Chaperone protein DnaJ (dnaJ) in Akkermansia muciniphila

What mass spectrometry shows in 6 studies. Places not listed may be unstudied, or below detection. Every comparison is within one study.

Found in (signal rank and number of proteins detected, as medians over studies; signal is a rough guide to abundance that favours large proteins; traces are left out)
- cultured cells; #440 of 1400 (4 studies, 230 to 840)
- feces (Mus musculus with Bacteroides caecimuris with Akkermansia muciniphila); #2300 of 3900 (1 study)

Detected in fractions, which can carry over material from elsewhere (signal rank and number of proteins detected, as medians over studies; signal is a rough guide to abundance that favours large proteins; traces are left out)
- cultured cells, extracellular vesicles; #200 of 1200 (1 study)
- cultured cells, EV-free supernatant; #260 of 1000 (1 study)

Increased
- feces of gnotobiotic mice colonized with Bacteroides caecimuris; added Akkermansia muciniphila vs Bacteroides caecimuris alone, in control mice: quantified only in wild type, +Akkermansia (n=6)
- feces of gnotobiotic mice colonized with Bacteroides caecimuris; added Akkermansia muciniphila vs Bacteroides caecimuris alone, in Hsp60-deleted mice: quantified only in Hsp60 deletion, +Akkermansia (n=6)